# 60S ribosomal protein L31 (LOC100276690) in Zea mays [B6SJB0]

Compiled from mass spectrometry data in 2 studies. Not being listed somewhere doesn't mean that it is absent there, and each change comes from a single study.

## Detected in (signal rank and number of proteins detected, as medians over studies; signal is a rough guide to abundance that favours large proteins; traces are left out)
- root  no. 560 of 2200 (1 study)
- leaf  no. 730 of 1700 (1 study)

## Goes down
- leaves of drought-sensitive popcorn inbred line L61 (Zea mays var. everta); water stress vs well-watered: 35x (n=3)